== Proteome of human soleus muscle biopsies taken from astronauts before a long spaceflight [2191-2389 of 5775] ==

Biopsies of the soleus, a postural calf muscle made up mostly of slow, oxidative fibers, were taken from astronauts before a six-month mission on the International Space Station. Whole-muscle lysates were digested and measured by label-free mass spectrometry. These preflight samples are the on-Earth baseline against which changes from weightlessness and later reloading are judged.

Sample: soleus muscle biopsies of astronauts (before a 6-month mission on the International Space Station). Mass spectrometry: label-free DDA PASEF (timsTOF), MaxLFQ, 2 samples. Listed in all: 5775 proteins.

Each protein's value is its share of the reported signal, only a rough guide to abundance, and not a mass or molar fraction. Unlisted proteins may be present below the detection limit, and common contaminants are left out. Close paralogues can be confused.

2191. SYPL1 [33 ppm]
2192. FYCO1 [33 ppm]
2193. LENG8 [33 ppm, found in 1 of 2]
2194. BPHL [33 ppm, found in 1 of 2]
2195. IRS1 [33 ppm]
2196. H2AZ2/H2AZ1 [33 ppm]
2197. EIF1AX/EIF1AY [33 ppm]
2198. BCKDHB [33 ppm]
2199. MIOS [33 ppm]
2200. NXF1 [33 ppm, found in 1 of 2]
2201. ATAD3A [33 ppm]
2202. RPS14 [33 ppm]
2203. HNRNPA3 [33 ppm]
2204. LYRM4 [33 ppm]
2205. NOB1 [33 ppm]
2206. CPQ [33 ppm, found in 1 of 2]
2207. FAM120B [33 ppm]
2208. CSGALNACT2 [33 ppm]
2209. INTS3 [33 ppm]
2210. WAPL [33 ppm]
2211. TAOK2 [33 ppm, found in 1 of 2]
2212. CCDC86 [33 ppm]
2213. TANC2 [33 ppm, found in 1 of 2]
2214. TACC2 [33 ppm]
2215. WDR77 [33 ppm]
2216. JUNB [33 ppm]
2217. ZNF638 [33 ppm]
2218. ADIRF [33 ppm]
2219. SRD5A3 [32 ppm, found in 1 of 2]
2220. TXNRD2 [32 ppm]
2221. GPATCH4 [32 ppm]
2222. LCN2 [32 ppm]
2223. DCAF6 [32 ppm]
2224. GMFB [32 ppm]
2225. STRN [32 ppm]
2226. SPEG [32 ppm]
2227. PRPS1 [32 ppm]
2228. FAH [32 ppm]
2229. RCSD1 [32 ppm]
2230. NFXL1 [32 ppm, found in 1 of 2]
2231. TAB2 [32 ppm, found in 1 of 2]
2232. ANXA4 [32 ppm]
2233. WDR11 [32 ppm]
2234. BACH1 [32 ppm]
2235. TECPR1 [32 ppm]
2236. ERCC6L [32 ppm]
2237. PSMD7 [32 ppm]
2238. NUMA1 [32 ppm]
2239. SLC12A2 [32 ppm]
2240. CCDC93 [32 ppm]
2241. MYO18A [32 ppm]
2242. MTREX [32 ppm]
2243. PPP1R21 [32 ppm]
2244. LIN54 [32 ppm]
2245. PCBD1 [32 ppm]
2246. MATR3 [32 ppm]
2247. ARHGAP17 [32 ppm]
2248. VPS26C [32 ppm]
2249. C11orf54 [32 ppm, found in 1 of 2]
2250. RPL27A [32 ppm]
2251. PPIL3 [32 ppm]
2252. RELCH [32 ppm]
2253. DSG2 [32 ppm]
2254. HSPA14 [31 ppm]
2255. TTC21B [31 ppm]
2256. INTS11 [31 ppm]
2257. MAP4K3 [31 ppm, found in 1 of 2]
2258. NAPRT [31 ppm]
2259. WIPI2 [31 ppm]
2260. ADPRS [31 ppm]
2261. CCM2 [31 ppm]
2262. AKAP17A [31 ppm]
2263. CTNNBL1 [31 ppm]
2264. SIPA1L1 [31 ppm]
2265. NELFB [31 ppm]
2266. ADGRE5 [31 ppm]
2267. PARP14 [31 ppm]
2268. MINPP1 [31 ppm, found in 1 of 2]
2269. RBM14 [31 ppm]
2270. DNPEP [31 ppm]
2271. BBS7 [31 ppm]
2272. APP [31 ppm]
2273. SRP9 [31 ppm]
2274. ECSIT [31 ppm]
2275. CHCHD4 [31 ppm]
2276. UBE2S [31 ppm, found in 1 of 2]
2277. RAD1 [31 ppm]
2278. RASSF8 [31 ppm]
2279. SERPING1 [31 ppm]
2280. ATL1 [31 ppm]
2281. TNFRSF1A [31 ppm, found in 1 of 2]
2282. EIF5B [31 ppm]
2283. EPN1 [31 ppm]
2284. GCLM [31 ppm]
2285. LRRFIP2 [31 ppm]
2286. MRPL30 [31 ppm]
2287. CUL3 [31 ppm]
2288. FAM20B [31 ppm, found in 1 of 2]
2289. DOCK9 [31 ppm]
2290. CDV3 [31 ppm]
2291. SPG7 [30 ppm]
2292. TPP1 [30 ppm]
2293. RSF1 [30 ppm]
2294. PKIA [30 ppm]
2295. CLIC5 [30 ppm]
2296. TEP1 [30 ppm]
2297. TBX18 [30 ppm, found in 1 of 2]
2298. FAP [30 ppm, found in 1 of 2]
2299. NIT1 [30 ppm]
2300. FAM50A/FAM50B [30 ppm]
2301. ESYT2 [30 ppm]
2302. RING1 [30 ppm, found in 1 of 2]
2303. GPCPD1 [30 ppm]
2304. ECE1 [30 ppm]
2305. PID1 [30 ppm, found in 1 of 2]
2306. CRIP1 [30 ppm]
2307. WDR26 [30 ppm, found in 1 of 2]
2308. DYNC1LI2 [30 ppm]
2309. CAMK2B [30 ppm]
2310. SMARCB1 [30 ppm]
2311. PARP9 [30 ppm]
2312. HSD17B4 [30 ppm]
2313. GALK1 [30 ppm]
2314. PKP4 [30 ppm, found in 1 of 2]
2315. VWA5A [30 ppm]
2316. LOXHD1 [30 ppm, found in 1 of 2]
2317. RBM10 [30 ppm]
2318. GTF3C1 [30 ppm, found in 1 of 2]
2319. CBR4 [30 ppm]
2320. CAMK2A [30 ppm]
2321. PPHLN1 [30 ppm]
2322. ALAD [30 ppm]
2323. IMPACT [30 ppm, found in 1 of 2]
2324. RPL19 [30 ppm]
2325. SLC2A1 [30 ppm]
2326. MTRR [30 ppm, found in 1 of 2]
2327. SPRYD4 [30 ppm, found in 1 of 2]
2328. TMLHE [30 ppm]
2329. BCAP29 [30 ppm]
2330. RTCA [30 ppm]
2331. EXOC3 [30 ppm]
2332. PDE12 [30 ppm]
2333. VTN [30 ppm]
2334. DNAJC17 [30 ppm]
2335. ITGA2 [30 ppm]
2336. MRPL49 [29 ppm, found in 1 of 2]
2337. GPX3 [29 ppm]
2338. KNG1 [29 ppm]
2339. CTPS1 [29 ppm]
2340. MRPL37 [29 ppm]
2341. C8A [29 ppm]
2342. UBE2K [29 ppm]
2343. HMGN3 [29 ppm]
2344. GCC1 [29 ppm]
2345. ITIH5 [29 ppm]
2346. SUPV3L1 [29 ppm]
2347. TECR [29 ppm]
2348. ANAPC5 [29 ppm]
2349. RHOA/RHOC [29 ppm]
2350. SLC12A4 [29 ppm]
2351. GCDH [29 ppm]
2352. LIMA1 [29 ppm]
2353. REXO4 [29 ppm]
2354. ABHD11 [29 ppm]
2355. ENGASE [29 ppm]
2356. GARS1 [29 ppm]
2357. STIM1 [29 ppm]
2358. NUP42 [29 ppm]
2359. VPS11 [29 ppm]
2360. NADK2 [29 ppm]
2361. FKBP5 [29 ppm]
2362. PNKD [29 ppm]
2363. CENPC [29 ppm]
2364. VKORC1L1 [29 ppm, found in 1 of 2]
2365. SURF6 [29 ppm, found in 1 of 2]
2366. EIF2AK2 [29 ppm]
2367. LCP1 [29 ppm]
2368. FAM98A [29 ppm]
2369. IGHG4 [29 ppm]
2370. RALA [29 ppm]
2371. ATP6V1E1 [29 ppm]
2372. LAS1L [29 ppm]
2373. RPL22L1 [29 ppm]
2374. U2AF2 [29 ppm]
2375. LPP [29 ppm]
2376. ANKRD35 [29 ppm]
2377. GLYR1 [29 ppm]
2378. THBS4 [29 ppm]
2379. UQCC6 [28 ppm]
2380. EGFR [28 ppm]
2381. UBFD1 [28 ppm]
2382. VPS39 [28 ppm, found in 1 of 2]
2383. MSRB2 [28 ppm, found in 1 of 2]
2384. MCM3AP [28 ppm, found in 1 of 2]
2385. ART1 [28 ppm, found in 1 of 2]
2386. MAP7D1 [28 ppm]
2387. CD74 [28 ppm]
2388. RPL15 [28 ppm]
2389. VANGL1 [28 ppm, found in 1 of 2]